**Alpha-2-antiplasmin (SERPINF2) in Bos taurus [P28800]**

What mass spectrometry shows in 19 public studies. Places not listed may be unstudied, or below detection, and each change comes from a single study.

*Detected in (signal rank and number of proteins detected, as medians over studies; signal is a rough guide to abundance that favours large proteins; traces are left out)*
- blood serum	#15 of 400 (1 study)
- blood plasma	#50 of 220 (2 studies, 49 to 52)
- testis	#280 of 4400 (1 study)
- vitreous humor	#180 of 1200 (1 study)
- milk (Bos mutus with Bos taurus)	#180 of 410 (1 study)
- milk	#180 of 410 (2 studies, 160 to 200)
- kefir (microbial community with Bos taurus)	#260 of 390 (1 study)
- submandibular gland	#820 of 3100 (1 study)
- skeletal muscle	#550 of 940 (1 study)
- corpus luteum	#850 of 1700 (1 study)
- kidney	#1500 of 5200 (1 study)
- anterior pituitary	#1400 of 3800 (1 study)
- rumen epithelium	#1400 of 3000 (1 study)
- cumulus cells	#1300 of 2100 (1 study)
- arcuate nucleus	#2300 of 4300 (1 study)

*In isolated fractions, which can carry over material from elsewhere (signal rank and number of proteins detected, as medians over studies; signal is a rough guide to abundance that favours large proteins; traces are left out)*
- fetal bovine serum, small extracellular vesicles	#26 of 800 (1 study)
- blood serum, filter-retained particles	#36 of 1100 (1 study)
- wastewater, soluble fraction (Homo sapiens with Sus scrofa with Gallus gallus with Bos taurus with Rattus norvegicus with Mus musculus)	#130 of 620 (1 study)
- endometrium, decellularized extracellular matrix	#370 of 1900 (1 study)
- ovarian medulla, decellularized extracellular matrix	#540 of 2200 (1 study)

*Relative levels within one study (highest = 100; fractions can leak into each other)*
- endometrium decellularized extracellular matrix 100, ovarian medulla decellularized extracellular matrix 69, ovarian cortex decellularized extracellular matrix 53, oviduct decellularized extracellular matrix 39

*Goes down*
- heat inactivation after EV depletion vs no heat inactivation, in small extracellular vesicles isolated by ultracentrifugation from foetal bovine serum: 1.9× (n=3)
- heat inactivation after EV depletion vs heat inactivation before EV depletion, in small extracellular vesicles isolated by ultracentrifugation from foetal bovine serum: 3× (n=3)

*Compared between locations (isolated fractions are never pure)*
- endometrium vs oviduct, in Bos taurus decellularized extracellular matrix: 2.5× higher (n=10)